**Abhd5 1-acylglycerol-3-phosphate O-acyltransferase ABHD5, Mus musculus [Q9DBL9]**

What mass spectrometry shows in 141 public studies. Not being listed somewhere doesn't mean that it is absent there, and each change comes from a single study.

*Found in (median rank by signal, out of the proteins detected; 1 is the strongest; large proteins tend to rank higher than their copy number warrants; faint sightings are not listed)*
• gonadal white adipocytes: rank 93 of 7600 (1 study)
• gonadal adipose tissue: rank 300 of 6400 (1 study)
• subcutaneous white adipose tissue: rank 360 of 6100 (3 studies, 100 to 400)
• epididymal white adipose tissue: rank 370 of 4800 (5 studies, 140 to 1100)
• subcutaneous adipose tissue: rank 540 of 6200 (2 studies, 340 to 740)
• adipose tissue: rank 690 of 6500 (1 study)
• visceral adipose tissue: rank 700 of 6300 (2 studies, 450 to 940)
• brown adipose tissue: rank 690 of 3800 (12 studies, middle half 580 to 960)
• 3T3-L1 adipocytes: rank 720 of 2200 (1 study)
• Hoxb8-derived neutrophils: rank 1200 of 3900 (1 study)
• Hoxb8-derived macrophages: rank 1500 of 5100 (2 studies, 620 to 2300)
• tendon: rank 1300 of 3600 (1 study)
• liver-recruited macrophages: rank 1700 of 4600 (1 study)
• thoracic aorta: rank 2300 of 7900 (1 study)
• lymph node fibroblastic reticular cells: rank 1600 of 2800 (1 study)
• alveolar macrophages: rank 2000 of 4000 (1 study)
• bone marrow neutrophils: rank 2200 of 4000 (3 studies, 2100 to 2500)
• hippocampal neurons: rank 3100 of 8000 (1 study)
• skeletal muscle: rank 2300 of 4200 (4 studies, 2100 to 3600)
• back skin: rank 2200 of 3600 (1 study)
• hepatocytes: rank 3000 of 6600 (3 studies, 1300 to 3000)
• round spermatids: rank 2700 of 5200 (1 study)
• heart: rank 2800 of 5500 (9 studies, middle half 2300 to 3800)
• bone marrow: rank 3300 of 7600 (2 studies)
• cardiomyocytes: rank 3000 of 5800 (2 studies, 2200 to 3800)
• aorta: rank 2600 of 4200 (2 studies, 2500 to 2700)
• soleus muscle: rank 2700 of 4500 (4 studies, 1500 to 2800)
• cerebellum: rank 3100 of 6000 (1 study)
• quadriceps muscle: rank 2800 of 4700 (2 studies, 2300 to 3200)
• lung: rank 3800 of 7900 (3 studies, 1900 to 4000)
• embryonic fibroblasts: rank 3500 of 6800 (2 studies, 2500 to 4500)
• AML12 cells: rank 2700 of 4100 (1 study)
• blood myeloid cells: rank 3400 of 6000 (1 study)
• liver: rank 3400 of 6200 (32 studies, middle half 3000 to 3800)
• blastocyst: rank 3200 of 5200 (2 studies, 2800 to 3500)
• stomach: rank 3900 of 7700 (3 studies, 3600 to 5100)
• γδT17 cells: rank 3500 of 6100 (1 study)
• forearm bone: rank 3600 of 6400 (1 study)
• right ventricle: rank 3200 of 4900 (3 studies, 2900 to 3400)
• late 1-cell embryo: rank 3300 of 5200 (2 studies)
• left ventricle: rank 3200 of 4900 (2 studies, 3100 to 3300)
• thymus: rank 4100 of 7900 (2 studies, 3200 to 5000)
• cerebral cortex: rank 4100 of 7800 (2 studies, 2600 to 5700)
• paw skin: rank 3900 of 6900 (2 studies, 3500 to 4300)
• testis: rank 4200 of 7800 (2 studies, 3700 to 4600)
• pelvis: rank 3700 of 6100 (1 study)
• brain: rank 3800 of 6200 (2 studies, 3400 to 4100)
• ovary: rank 3700 of 5900 (1 study)
• pancreas: rank 4300 of 7400 (2 studies, 3900 to 4700)
• BMA3.1A7 cells: rank 3700 of 5500 (1 study)
• kidney: rank 4400 of 7700 (4 studies, 3600 to 6700)
• colon: rank 4700 of 8800 (1 study)
• mammary xenograft tumor (Homo sapiens with Mus musculus): rank 4600 of 8100 (1 study)
• sciatic nerve: rank 4400 of 7000 (3 studies, 3900 to 4500)
• spinal cord: rank 4400 of 6900 (1 study)
• bone marrow-derived macrophages: rank 4200 of 6200 (3 studies, 3100 to 4200)
• femur: rank 4400 of 6200 (1 study)
• embryonic stem cells: rank 4900 of 7700 (2 studies, 4300 to 5600)
• cytotoxic T cells: rank 4600 of 6600 (1 study)
• Hepa 1-6 cells: rank 5100 of 7800 (1 study)
• hippocampus: rank 5000 of 7300 (3 studies, 2500 to 5100)
• IMG microglial cells: rank 5400 of 8100 (1 study)
• BV-2 cells: rank 5500 of 8100 (1 study)

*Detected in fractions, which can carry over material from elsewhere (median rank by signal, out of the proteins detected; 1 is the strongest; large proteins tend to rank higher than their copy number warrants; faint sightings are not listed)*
• gonadal white adipocytes, culture medium: rank 400 of 6900 (1 study)
• adipocytes, extracellular vesicles: rank 300 of 1800 (1 study)

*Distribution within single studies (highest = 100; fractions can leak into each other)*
• gonadal adipose tissue 100, subcutaneous white adipose tissue 71, bone marrow 5, stomach 4, down to brain 1

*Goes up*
• angiotensin II infusion vs saline [aorta segments of adult male Ldlr-/- mice]: 3.3-fold (n=48)
• adenine-induced chronic kidney disease vs control diet, both vehicle-treated [tibial bone marrow of adult male C57BL/6JCrl mice]: 1.6-fold (n=5)
• FOXK1 overexpression vs empty vector, both activated with CD3/CD28 for 24 h [primary CD4+ T cells from mice transduced with a Foxk1 vector vs primary CD4+ T cells from mice transduced with an empty vector]: 1.7-fold (n=4)
• CD3/CD28 activation for 24 h vs non-stimulated, empty vector [primary CD4+ T cells from mice transduced with an empty vector]: 1.7-fold (n=4)
• CD3/CD28 activation for 48 h vs non-stimulated, empty vector [primary CD4+ T cells from mice transduced with an empty vector]: 2.7-fold (n=4)
• Usp30 knockout vs wild type, IL-2 maintained [in vitro activated cytotoxic T lymphocytes from mouse, maintained in IL-2]: 1.8-fold (n=4)
• Usp30 knockout vs wild type, both restimulated with anti-CD3 for 4.5 h [in vitro activated cytotoxic T lymphocytes from mouse, maintained in IL-2]: 1.9-fold (n=4)
• Usp30 knockout vs wild type, both restimulated with anti-CD3 for 4.5 h plus cycloheximide [in vitro activated cytotoxic T lymphocytes from mouse, maintained in IL-2]: 1.8-fold (n=4)
• day 3 vs day 0 of reprogramming, wild-type [mouse embryonic fibroblasts and early iPSC colonies during reprogramming with Yamanaka factors]: 1.6-fold (n=3)
• Ctu1 knockout vs control, both with 50 nM rapamycin [mouse EPP2 pancreatic cancer cells with doxycycline-induced Cas9]: 2-fold (n=5)
• Elp3 knockout vs control, both with 50 nM rapamycin [mouse EPP2 pancreatic cancer cells with doxycycline-induced Cas9]: 1.8-fold (n=5)
• 6-AN/Cys@ZIF-8 (24 h) vs untreated [mouse Hepa1-6 hepatoma cells]: 1.9-fold (n=4)
• day 4 neutrophils vs day 0 progenitors, control cells [neutrophils differentiated from mouse Hoxb8 cells for 4 days vs mouse Hoxb8 cell-derived progenitors, before differentiation]: quantified only in d4 control (n=3)
• LPS (24 h) vs untreated, in Kdm5b knockout cells [immortalized adult-derived mouse microglial (IMG) cells]: 1.7-fold (n=3)
• Foxn1 overexpression vs GFP control, both in normoxia [cultured mouse keratinocytes co-cultured with dermal fibroblasts]: 2.2-fold
• 4 weeks vs 1 week of age [kidney of C57BL/6J mice]: 2.7-fold (n=10)
• high-fat diet and L-NAME vs standard chow diet [left ventricle of adult mice]: 3.2-fold (n=5)
• high-fat diet, L-NAME and chronic hypoxia vs standard chow diet [left ventricle of adult mice]: 1.6-fold (n=5)
• advanced NASH (fibrotic) vs normal [liver of mice]: 1.7-fold (n=8)
• hepatocyte-specific Atg7 knockout vs control [cytoplasmic fraction of livers from 3-month-old C57BL/6 mice]: 2.1-fold
• partial hepatectomy vs control [liver of mice]: 2.1-fold (n=7)
• with gut microbiota vs germ-free, both fed high oleic safflower oil diet [liver of mice]: 1.5-fold (n=5)
• high-fat diet vs normal chow diet [liver of mice]: 1.6-fold (n=8)
• 450 mOsm/l medium vs 350 mOsm/l control, both at 37 °C [quiescent primary lung fibroblasts from mice, grown to confluence in culture]: 1.7-fold (n=2)
• 32 °C vs 37 °C, both in 350 mOsm/l medium [quiescent primary lung fibroblasts from mice, grown to confluence in culture]: 1.4-fold (n=2)
• valinomycin with oleic acid vs valinomycin alone [mouse NIH-3T3 fibroblasts]: 2.5-fold (n=3)
• cerulein-induced acute pancreatitis vs sham [pancreas of mice]: 2.1-fold (n=6)
• high-fat diet and L-NAME vs standard chow diet [right ventricle of adult mice]: 2.9-fold (n=4)
• round spermatids vs late diplotene spermatocytes [sorted male germ cells from mouse testis]: 3.4-fold (n=3)
• 14-week-old vs 4-week-old females [sciatic nerve of C57BL/6J mice]: 1.6-fold (n=3)
• zygotene vs leptotene spermatocytes [sorted male germ cells from mouse testis]: 2-fold (n=3)

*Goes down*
• Lactobacillus reuteri lysate vs untreated, day 8 of differentiation [3T3-L1 adipocytes differentiated in culture]: 2.1-fold (n=4)
• mTOR inhibitor (5 days) vs normal E4.5 [single pre-implantation mouse embryos]: 1.9-fold (n=4)
• high-fat diet vs normal chow diet [interscapular brown adipose tissue of mice]: 1.3-fold (n=4)
• 8 weeks high-fat diet vs 8 weeks regular chow [epididymal visceral white adipose tissue of mice]: 2.3-fold (n=5)
• 4 weeks high-fat diet then 4 weeks chow vs 8 weeks regular chow [epididymal visceral white adipose tissue of mice]: 3.6-fold (n=5)
• medium from Atg7 knockout adipocytes vs medium from wild type adipocytes, both on high-fat diet [medium conditioned for 24 h by gonadal white adipose tissue adipocytes from high-fat-diet-fed mice]: 2-fold (n=4)
• chronic hypoxia added to high-fat diet and L-NAME vs high-fat diet and L-NAME alone [left ventricle of adult mice]: 2-fold (n=5)
• CGI-58 ASO vs control ASO, both on CDAHFD [liver of mice fed a choline-deficient, L-amino acid-defined, high-fat diet]: 12-fold (n=6)
• 4 weeks vs 1 week of age [liver of C57BL/6J mice]: 1.7-fold (n=10)
• Ndufs4 knockout vs non-targeting control [allograft tumors of mouse melanoma cells grown in C57BL/6 mice]: 1.3-fold (n=4)
• chronic hypoxia vs standard chow diet (normoxia) [right ventricle of adult mice]: 2.9-fold (n=4)
• chronic hypoxia added to high-fat diet and L-NAME vs high-fat diet and L-NAME alone [right ventricle of adult mice]: 3.4-fold (n=5)
• early pachytene vs zygotene spermatocytes [sorted male germ cells from mouse testis]: 2.2-fold (n=3)
• 4 weeks vs 1 week of age [spleen of C57BL/6J mice]: 1.6-fold (n=10)
• high-fat diet vs control diet [visceral white adipose tissue of adult male C57BL/6 mice]: 1.7-fold (n=6)

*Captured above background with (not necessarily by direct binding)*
• 10 µM sterculic acid vs vehicle, both after 100 ng/mL LPS for 24 h [streptavidin pull-downs of biotin-tetrazine clicked proteins from mouse DC2.4 dendritic cells]: 3.1-fold (n=3)
• TurboID pull-down vs general negative control [TurboID streptavidin pull-downs from mouse embryonic fibroblast cells]: 3.6-fold (n=5)

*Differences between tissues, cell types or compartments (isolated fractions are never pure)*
• lung vs liver [Mus musculus membranes]: 1.8-fold lower (n=3)
• tendon vs muscle-tendon junction [soleus muscle of mice, dissected into parts]: 3.6-fold higher (n=4)